Title: XP_020949232.1 phosphoglucomutase-1 isoform X2, Sus scrofa

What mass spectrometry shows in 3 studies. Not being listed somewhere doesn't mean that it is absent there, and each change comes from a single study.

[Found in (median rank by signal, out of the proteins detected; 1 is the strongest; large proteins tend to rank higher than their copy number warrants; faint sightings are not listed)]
- biceps femoris muscle  no. 26 of 910 (1 study)
- triceps brachii muscle  no. 29 of 950 (1 study)
- skeletal muscle  no. 60 of 1800 (2 studies, 46 to 73)
- skeletal muscle (upper arm)  no. 60 of 1600 (1 study)
- skeletal muscle (thigh)  no. 73 of 1700 (1 study)
- heart  no. 210 of 1300 (2 studies, 180 to 240)
- muscle satellite cells  no. 740 of 2700 (1 study)

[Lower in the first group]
- skeletal muscle of domestic pigs; DMD exon 52 deletion vs wild type, younger than 1 week: 3.8x (n=4)
- skeletal muscle of domestic pigs; DMD exon 52 deletion vs wild type, 4 months old: 1.6x (n=4)
- skeletal muscle of domestic pigs; DMD exon 52 deletion vs wild type, older than 6 months: 2.7x (n=2)